## Polypyrimidine tract-binding protein homolog 3 (At1g43190), Arabidopsis thaliana [Q6ICX4]

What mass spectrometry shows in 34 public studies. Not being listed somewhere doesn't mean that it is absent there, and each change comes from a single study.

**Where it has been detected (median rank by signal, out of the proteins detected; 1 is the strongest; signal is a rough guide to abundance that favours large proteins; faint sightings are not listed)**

* cell suspension culture  rank 1100 of 4800 (1 study)
* shoot  rank 1500 of 4100 (4 studies, 1000 to 4300)
* seed  rank 2300 of 7800 (1 study)
* seedling  rank 1800 of 4300 (13 studies, middle half 1500 to 2500)
* cultured cells  rank 1700 of 3500 (3 studies, 610 to 2300)
* root  rank 2400 of 6600 (5 studies, 1200 to 3200)
* whole plant  rank 2300 of 4600 (3 studies, 2000 to 2700)
* mature pollen  rank 2200 of 3700 (1 study)
* rosette  rank 2200 of 3800 (3 studies, 1500 to 2900)

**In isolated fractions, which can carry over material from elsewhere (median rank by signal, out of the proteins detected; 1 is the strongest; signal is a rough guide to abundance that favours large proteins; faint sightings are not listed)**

* cell suspension culture, soluble fraction  rank 450 of 6000 (1 study)

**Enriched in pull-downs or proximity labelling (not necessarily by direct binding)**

* oligo(dT) RNA interactome capture pull-downs from leaves of mature Arabidopsis thaliana Col-0 plants; UV crosslinked vs non-crosslinked oligo(dT) capture: 2.9-fold (n=4)
* AtGRP7 RNA-bait pull-downs from nuclear protein extract of Arabidopsis thaliana seedlings vs empty-bead pull-downs from nuclear protein extract of Arabidopsis thaliana seedlings; AtGRP7 RNA bait pull-down vs empty beads: quantified only in AtGRP7 RNA bait (n=4)